Human foreskin fibroblasts versus HS980 embryonic stem cells (1 to 211 of 5065)

Foreskin fibroblasts from a commercial line, grown in IMDM with 10% fetal bovine serum, were compared with HS980 human embryonic stem cells grown on laminin-521 in the defined medium NutriStem. The comparison sets a fully differentiated somatic cell type against pluripotent cells. The two come from unrelated donors.

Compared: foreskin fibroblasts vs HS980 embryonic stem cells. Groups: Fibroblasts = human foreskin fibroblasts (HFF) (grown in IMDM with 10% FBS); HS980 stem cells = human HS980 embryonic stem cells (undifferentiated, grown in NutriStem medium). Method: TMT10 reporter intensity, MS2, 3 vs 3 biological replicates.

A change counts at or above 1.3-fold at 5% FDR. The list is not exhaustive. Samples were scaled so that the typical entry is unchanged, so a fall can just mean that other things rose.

Of 8910 proteins tested, 2651 were higher and 2414 lower in “Fibroblasts” than in “HS980 stem cells”.

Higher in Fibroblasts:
symbol,accession,name,factor,same direction in
ITGB6,P18564,Integrin beta-6,20×,3/3
GPNMB,Q14956,Transmembrane glycoprotein NMB,13×,3/3
ZNF852,Q6ZMS4,Zinc finger protein 852,13×,3/3
S100A6,P06703,Protein S100-A6,13×,3/3
OAF,Q86UD1,Out at first protein homolog,11×,3/3
CRYAB,P02511,Alpha-crystallin B chain,11×,3/3
RAB29,O14966,Ras-related protein Rab-7L1,9.6×,3/3
PDGFRA,P16234,Platelet-derived growth factor receptor alpha,9.5×,3/3
SLC16A3,O15427,Monocarboxylate transporter 4,9.5×,3/3
CHRM2,P08172,Muscarinic acetylcholine receptor M2,9.4×,3/3
CTSK,P43235,Cathepsin K,9.4×,3/3
LPXN,O60711,Leupaxin,9.4×,3/3
NT5E,P21589,5'-nucleotidase,9.3×,3/3
CD44,P16070,CD44 antigen,8.9×,3/3
PRRX1,P54821,Paired mesoderm homeobox protein 1,8.9×,3/3
TIMP3,P35625,Metalloproteinase inhibitor 3,8.8×,3/3
P4HA2,O15460,Prolyl 4-hydroxylase subunit alpha-2,8.7×,3/3
BTBD8,Q5XKL5,BTB/POZ domain-containing protein 8,8.6×,3/3
ANPEP,P15144,Aminopeptidase N,8.5×,3/3
APBB1IP,Q7Z5R6,Amyloid beta A4 precursor protein-binding family B member 1-interacting protein,8.3×,3/3
OCC1,Q8TAD7,Overexpressed in colon carcinoma 1 protein,8.3×,3/3
FOSL2,P15408,Fos-related antigen 2,8.3×,3/3
SERPINB2,P05120,Plasminogen activator inhibitor 2,8.1×,3/3
TGFB1I1,O43294,Transforming growth factor beta-1-induced transcript 1 protein,8.1×,3/3
SCIN,Q9Y6U3,Scinderin,8×,3/3
NEGR1,Q7Z3B1,Neuronal growth regulator 1,8×,3/3
NNMT,P40261,Nicotinamide N-methyltransferase,8×,3/3
SQOR,Q9Y6N5,"Sulfide:quinone oxidoreductase, mitochondrial",7.9×,3/3
TGFBI,Q15582,Transforming growth factor-beta-induced protein ig-h3,7.8×,3/3
VIM,P08670,Vimentin,7.8×,3/3
MOXD1,Q6UVY6,DBH-like monooxygenase protein 1,7.6×,3/3
COMP,P49747,Cartilage oligomeric matrix protein,7.5×,3/3
LGALS1,P09382,Galectin-1,7.5×,3/3
SULF1,Q8IWU6,Extracellular sulfatase Sulf-1,7.5×,3/3
FKBP9,O95302,Peptidyl-prolyl cis-trans isomerase FKBP9,7.4×,3/3
CCDC138,Q96M89,Coiled-coil domain-containing protein 138,7.4×,3/3
ITGB3,P05106,Integrin beta-3,7.3×,3/3
MSANTD3,Q96H12,Myb/SANT-like DNA-binding domain-containing protein 3,7.3×,3/3
SPHK1,Q9NYA1,Sphingosine kinase 1,7.3×,3/3
ALDH1A1,P00352,Aldehyde dehydrogenase 1A1,7.2×,3/3
TTC31,Q49AM3,Tetratricopeptide repeat protein 31,7.2×,3/3
TNC,P24821,Tenascin,7.2×,3/3
PRNP,P04156,Major prion protein,7.2×,3/3
NFIC,P08651,Nuclear factor 1 C-type,7.2×,3/3
SIRPA,P78324,Tyrosine-protein phosphatase non-receptor type substrate 1,7.2×,3/3
SAMD11,Q96NU1,Sterile alpha motif domain-containing protein 11,7.1×,3/3
COL6A3,P12111,Collagen alpha-3(VI) chain,7.1×,3/3
CCDC9B,Q6ZUT6,Coiled-coil domain-containing protein 9B,7.1×,3/3
CNRIP1,Q96F85,CB1 cannabinoid receptor-interacting protein 1,7.1×,3/3
CASP4,P49662,Caspase-4,7.1×,3/3
MT1E,P04732,Metallothionein-1E,7×,3/3
CD109,Q6YHK3,CD109 antigen,6.9×,3/3
COL1A2,P08123,Collagen alpha-2(I) chain,6.9×,3/3
COPZ2,Q9P299,Coatomer subunit zeta-2,6.8×,3/3
GREM1,O60565,Gremlin-1,6.8×,3/3
SGCD,Q92629,Delta-sarcoglycan,6.7×,3/3
S100A4,P26447,Protein S100-A4,6.7×,3/3
IGF2,P01344,Insulin-like growth factor 2,6.7×,3/3
CCDC80,Q76M96,Coiled-coil domain-containing protein 80,6.6×,3/3
THBS1,P07996,Thrombospondin-1,6.6×,3/3
MVP,Q14764,Major vault protein,6.6×,3/3
CAV1,Q03135,Caveolin-1,6.6×,3/3
DPP4,P27487,Dipeptidyl peptidase 4,6.5×,3/3
COL1A1,P02452,Collagen alpha-1(I) chain,6.5×,3/3
EHD2,Q9NZN4,EH domain-containing protein 2,6.4×,3/3
SLC8A1,P32418,Sodium/calcium exchanger 1,6.4×,3/3
IKBIP,Q70UQ0,Inhibitor of nuclear factor kappa-B kinase-interacting protein,6.3×,3/3
CAVIN1,Q6NZI2,Caveolae-associated protein 1,6.3×,3/3
RPS4Y1,P22090,"Small ribosomal subunit protein eS4, Y isoform 1",6.3×,3/3
FAP,Q12884,Prolyl endopeptidase FAP,6.3×,3/3
NAV3,Q8IVL0,Neuron navigator 3,6.3×,3/3
RAB32,Q13637,Ras-related protein Rab-32,6.3×,3/3
LMO7,Q8WWI1,LIM domain only protein 7,6.2×,3/3
SERPINE1,P05121,Plasminogen activator inhibitor 1,6.2×,3/3
ART4,Q93070,Ecto-ADP-ribosyltransferase 4,6.2×,3/3
LGALS3,P17931,Galectin-3,6.2×,3/3
GBP1,P32455,Guanylate-binding protein 1,6.1×,3/3
TSPO,P30536,Translocator protein,6.1×,3/3
FAM114A1,Q8IWE2,Protein NOXP20,6.1×,3/3
F10,P00742,Coagulation factor X,6.1×,3/3
TBC1D31,Q96DN5,TBC1 domain family member 31,6×,3/3
MGLL,Q99685,Monoglyceride lipase,6×,3/3
TGM2,P21980,Protein-glutamine gamma-glutamyltransferase 2,5.9×,3/3
IGFBP3,P17936,Insulin-like growth factor-binding protein 3,5.8×,3/3
CEMIP,Q8WUJ3,Cell migration-inducing and hyaluronan-binding protein,5.8×,3/3
SLC39A13,Q96H72,Zinc transporter ZIP13,5.7×,3/3
ELN,P15502,Elastin,5.7×,3/3
ALDH1L2,Q3SY69,Mitochondrial 10-formyltetrahydrofolate dehydrogenase,5.7×,3/3
ENG,P17813,Endoglin,5.7×,3/3
CD248,Q9HCU0,Endosialin,5.7×,3/3
ATL3,Q6DD88,Atlastin-3,5.6×,3/3
JUNB,P17275,Transcription factor JunB,5.6×,3/3
FN1,P02751,Fibronectin,5.6×,3/3
DAB2,P98082,Disabled homolog 2,5.6×,3/3
LMNA,P02545,Prelamin-A/C,5.6×,3/3
S100A11,P31949,Protein S100-A11,5.5×,3/3
AKR1C1,Q04828,Aldo-keto reductase family 1 member C1,5.5×,3/3
RFTN1,Q14699,Raftlin,5.5×,3/3
UAP1,Q16222,UDP-N-acetylhexosamine pyrophosphorylase,5.5×,3/3
BEND5,Q7L4P6,BEN domain-containing protein 5,5.5×,3/3
ACOX2,Q99424,Peroxisomal acyl-coenzyme A oxidase 2,5.4×,3/3
HTRA1,Q92743,Serine protease HTRA1,5.4×,3/3
ANTXR2,P58335,Anthrax toxin receptor 2,5.4×,3/3
NRP1,O14786,Neuropilin-1,5.4×,3/3
CASP1/CARD16,P29466,Caspase-1,5.4×,3/3
CDON,Q4KMG0,Cell adhesion molecule-related/down-regulated by oncogenes,5.4×,3/3

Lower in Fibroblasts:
gene,protein id,protein name,factor,same direction in
NANOG/NANOGP1/NANOGP8,Q9H9S0,Homeobox protein NANOG,17×,3/3
GPM6B,B7Z613,Glycoprotein M6B,7.9×,3/3
VSNL1,P62760,Visinin-like protein 1,6.9×,3/3
ARHGAP19,Q14CB8,Rho GTPase-activating protein 19,6.5×,3/3
L1TD1,Q5T7N2,LINE-1 type transposase domain-containing protein 1,6.5×,3/3
KCTD14,Q9BQ13,BTB/POZ domain-containing protein KCTD14,6.4×,3/3
DPPA4,Q7L190,Developmental pluripotency-associated protein 4,6.4×,3/3
IDO1,P14902,"Indoleamine 2,3-dioxygenase 1",6×,3/3
POU5F1,Q01860,"POU domain, class 5, transcription factor 1",6×,3/3
CLDN6,P56747,Claudin-6,6×,3/3
SCD,O00767,Stearoyl-CoA desaturase,5.4×,3/3
FOXD3,Q9UJU5,Forkhead box protein D3,5.3×,3/3
USP37,Q86T82,Ubiquitin carboxyl-terminal hydrolase 37,5×,3/3
CBFA2T2,O43439,Protein CBFA2T2,5×,3/3
EDARADD,Q8WWZ3,Ectodysplasin-A receptor-associated adapter protein,5×,3/3
SYT2,Q8N9I0,Synaptotagmin-2,5×,3/3
MT1H,P80294,Metallothionein-1H,4.9×,3/3
DNMT3B,Q9UBC3,DNA (cytosine-5)-methyltransferase 3B,4.9×,3/3
FADS2,O95864,Acyl-CoA 6-desaturase,4.9×,3/3
CRABP1,P29762,Cellular retinoic acid-binding protein 1,4.8×,3/3
PAIP2B,Q9ULR5,Polyadenylate-binding protein-interacting protein 2B,4.8×,3/3
MT1F,P04733,Metallothionein-1F,4.7×,3/3
ATP1A2,P50993,Sodium/potassium-transporting ATPase subunit alpha-2,4.6×,3/3
GAP43,P17677,Neuromodulin,4.5×,3/3
HMGCS1,Q01581,"Hydroxymethylglutaryl-CoA synthase, cytoplasmic",4.4×,3/3
AFM,P43652,Afamin,4.4×,3/3
COL9A3,Q14050,Collagen alpha-3(IX) chain,4.4×,3/3
MPHOSPH9,Q99550,M-phase phosphoprotein 9,4.4×,3/3
GPC4,O75487,Glypican-4,4.4×,3/3
FABP7,O15540,"Fatty acid-binding protein, brain",4.4×,3/3
PRDM14,Q9GZV8,PR domain zinc finger protein 14,4.3×,3/3
ZNF837,Q96EG3,Zinc finger protein 837,4.2×,3/3
MAP7D2,Q96T17,MAP7 domain-containing protein 2,4.2×,3/3
NOVA2,Q9UNW9,RNA-binding protein Nova-2,4.1×,3/3
PCYT1B,Q9Y5K3,Choline-phosphate cytidylyltransferase B,4.1×,3/3
ADD2,P35612,Beta-adducin,4.1×,3/3
ALPL,P05186,"Alkaline phosphatase, tissue-nonspecific isozyme",4.1×,3/3
ZNF90,Q03938,Zinc finger protein 90,4×,3/3
ZC4H2,Q9NQZ6,Zinc finger C4H2 domain-containing protein,4×,3/3
CALB1,P05937,Calbindin,4×,3/3
TNFRSF8,P28908,Tumor necrosis factor receptor superfamily member 8,4×,3/3
SALL4,Q9UJQ4,Sal-like protein 4,4×,3/3
SMPDL3B,Q92485,Acid sphingomyelinase-like phosphodiesterase 3b,4×,3/3
GPC3,P51654,Glypican-3,3.9×,3/3
LIMD2,Q9BT23,LIM domain-containing protein 2,3.9×,3/3
ORM1,P02763,Alpha-1-acid glycoprotein 1,3.8×,3/3
TCEAL2,Q9H3H9,Transcription elongation factor A protein-like 2,3.7×,3/3
LIN28A,Q9H9Z2,Protein lin-28 homolog A,3.7×,3/3
ZNF219,Q9P2Y4,Zinc finger protein 219,3.6×,3/3
LIN28B,A0A1B0GVD3,Lin-28 homolog B,3.6×,3/3
IGSF1,Q8N6C5,Immunoglobulin superfamily member 1,3.6×,3/3
ACTN4,K7EJH8,,3.6×,3/3
RAB19,A4D1S5,Ras-related protein Rab-19,3.6×,3/3
PDPN,Q86YL7,Podoplanin,3.5×,3/3
ZBTB24,O43167,Zinc finger and BTB domain-containing protein 24,3.5×,3/3
SFRP2,Q96HF1,Secreted frizzled-related protein 2,3.5×,3/3
HELLS,Q9NRZ9,Lymphoid-specific helicase,3.5×,3/3
SOX2,P48431,Transcription factor SOX-2,3.5×,3/3
TRIM71,Q2Q1W2,E3 ubiquitin-protein ligase TRIM71,3.4×,3/3
MARCKSL1,P49006,MARCKS-related protein,3.4×,3/3
FGFBP3,Q8TAT2,Fibroblast growth factor-binding protein 3,3.4×,3/3
PODXL,O00592,Podocalyxin,3.4×,3/3
SNCA,P37840,Alpha-synuclein,3.3×,3/3
CAMKV,Q8NCB2,CaM kinase-like vesicle-associated protein,3.3×,3/3
TRIML2,Q8N7C3,Probable E3 ubiquitin-protein ligase TRIML2,3.3×,3/3
VANGL2,Q9ULK5,Vang-like protein 2,3.3×,3/3
TSR2,Q969E8,Pre-rRNA-processing protein TSR2 homolog,3.3×,3/3
ESRP1,Q6NXG1,Epithelial splicing regulatory protein 1,3.3×,3/3
NASP,P49321,Nuclear autoantigenic sperm protein,3.3×,3/3
ASRGL1,Q7L266,Isoaspartyl peptidase/L-asparaginase,3.3×,3/3
FLVCR1,Q9Y5Y0,Choline/ethanolamine transporter FLVCR1,3.3×,3/3
ZIC3/ZIC1,O60481,Zinc finger protein ZIC 3,3.2×,3/3
PSIP1,O75475,PC4 and SFRS1-interacting protein,3.2×,3/3
RBPMS2,Q6ZRY4,RNA-binding protein with multiple splicing 2,3.2×,3/3
LCK,P06239,Tyrosine-protein kinase Lck,3.2×,3/3
AK4,P27144,"Adenylate kinase 4, mitochondrial",3.2×,3/3
H0YC42,H0YC42,Tumor protein D52,3.2×,3/3
HMGCR,P04035,3-hydroxy-3-methylglutaryl-coenzyme A reductase,3.2×,3/3
MID1IP1,Q9NPA3,Mid1-interacting protein 1,3.2×,3/3
PDK3,Q15120,"[Pyruvate dehydrogenase (acetyl-transferring)] kinase isozyme 3, mitochondrial",3.2×,3/3
ARHGEF9,A0A1B0GV82,Rho guanine nucleotide exchange factor 9,3.2×,3/3
TRIM24,O15164,Transcription intermediary factor 1-alpha,3.2×,3/3
MAP2K6,P52564,Dual specificity mitogen-activated protein kinase kinase 6,3.2×,3/3
CNMD,O75829,Leukocyte cell-derived chemotaxin 1,3.2×,3/3
CBX2,Q14781,Chromobox protein homolog 2,3.2×,3/3
AASS,Q9UDR5,"Alpha-aminoadipic semialdehyde synthase, mitochondrial",3.1×,3/3
STRBP,Q96SI9,Spermatid perinuclear RNA-binding protein,3.1×,3/3
H1-1,Q02539,Histone H1.1,3.1×,3/3
CRMP1,E9PD68,Dihydropyrimidinase-related protein 1,3.1×,3/3
VRTN,Q9H8Y1,Vertnin,3.1×,3/3
NOS1AP,O75052,Carboxyl-terminal PDZ ligand of neuronal nitric oxide synthase protein,3.1×,3/3
CGNL1,Q0VF96,Cingulin-like protein 1,3.1×,3/3
ALKBH2,Q6NS38,DNA oxidative demethylase ALKBH2,3.1×,3/3
MTA3,Q9BTC8,Metastasis-associated protein MTA3,3.1×,3/3
DCAF12L1,Q5VU92,DDB1- and CUL4-associated factor 12-like protein 1,3.1×,3/3
RAB39B,Q96DA2,Ras-related protein Rab-39B,3.1×,3/3
TFAM,Q00059,"Transcription factor A, mitochondrial",3×,3/3
AMER2,Q8N7J2,APC membrane recruitment protein 2,3×,3/3
SH3BGR,P55822,SH3 domain-binding glutamic acid-rich protein,3×,3/3
PMAIP1,Q13794,Phorbol-12-myristate-13-acetate-induced protein 1,3×,3/3
FTL,P02792,Ferritin light chain,3×,3/3
JARID2,Q92833,Protein Jumonji,3×,3/3
NLGN4X/NLGN4Y,Q8N0W4,"Neuroligin-4, X-linked",3×,3/3
FGFR4,P22455,Fibroblast growth factor receptor 4,3×,3/3
ZNF66,Q6ZN08,Zinc finger protein 66,3×,3/3

The proteins higher in fibroblasts include mesenchymal markers such as PDGFRA, PRRX1, CD44, NT5E and ANPEP. NANOG, POU5F1, DPPA4, L1TD1, CLDN6 and DNMT3B are lower. The fibroblasts come from a male donor unrelated to the stem cell line, and the two were grown in different media, so not every difference is due to cell type.